Title: Glycine max LOC100819714 (Glycine cleavage system P protein)

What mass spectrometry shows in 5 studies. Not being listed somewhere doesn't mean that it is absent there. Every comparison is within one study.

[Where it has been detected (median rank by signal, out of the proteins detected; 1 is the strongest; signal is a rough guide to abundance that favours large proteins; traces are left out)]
  leaf | #150 of 1800 (4 studies, 36 to 340)
  leaf (Glycine max with Tetranychus urticae) | #110 of 840 (1 study)
  root | #3700 of 5500 (1 study)